Vitis vinifera Uncharacterized protein (VIT_14s0068g01760)

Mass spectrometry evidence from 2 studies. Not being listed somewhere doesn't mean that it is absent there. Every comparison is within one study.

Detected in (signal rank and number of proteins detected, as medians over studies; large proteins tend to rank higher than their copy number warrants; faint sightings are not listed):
- berry skin [no. 300 of 1000 (1 study)]

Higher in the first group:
- berry mesocarp of Niagara Rosada grapevine | veraison vs pre-veraison | quantified only in Veraison (n=3)
- berry mesocarp of Niagara Rosada grapevine | post-veraison vs pre-veraison | quantified only in Post-veraison (n=3)
- berry mesocarp of Niagara Rosada grapevine | post-veraison vs veraison | 1.9× (n=3)